# Qrsl1, Glutamyl-tRNA(Gln) amidotransferase subunit A, mitochondrial in Cricetulus griseus [G3GXJ1]

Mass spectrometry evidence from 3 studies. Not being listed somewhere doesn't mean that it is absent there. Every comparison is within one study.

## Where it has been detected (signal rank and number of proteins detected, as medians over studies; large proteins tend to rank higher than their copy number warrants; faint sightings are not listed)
* CHO-K1GS cells; #1500 of 4700 (1 study)
* CHO-K1 cells; #3000 of 5000 (2 studies, 2300 to 3700)

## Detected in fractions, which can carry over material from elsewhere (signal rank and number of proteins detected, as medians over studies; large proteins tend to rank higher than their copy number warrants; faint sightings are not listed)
* CHO cells, subcellular fractions pooled; #1100 of 4600 (1 study)